== Danio rerio cwc27 Spliceosome-associated protein CWC27 homolog [Q7ZW86] ==

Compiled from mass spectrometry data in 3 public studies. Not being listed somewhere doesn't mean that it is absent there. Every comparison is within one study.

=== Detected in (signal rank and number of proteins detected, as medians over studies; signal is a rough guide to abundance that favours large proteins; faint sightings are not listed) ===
- embryo  no. 3200 of 7700 (1 study)
- PAC2 cells  no. 3000 of 6400 (1 study)
- larva  no. 4000 of 6000 (1 study)